Cavia porcellus LSAMP – Limbic system associated membrane protein

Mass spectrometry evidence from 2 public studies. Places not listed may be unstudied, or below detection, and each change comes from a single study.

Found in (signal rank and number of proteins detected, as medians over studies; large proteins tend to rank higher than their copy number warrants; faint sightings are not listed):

  retina; #2100 of 6600 (1 study)
  sclera; #3000 of 6100 (1 study)
  choroid; #4500 of 6700 (1 study)

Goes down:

  aortic constriction plus isoproterenol heart failure vs sham control — left ventricle free wall of guinea pig hearts — 1.3x (n=4)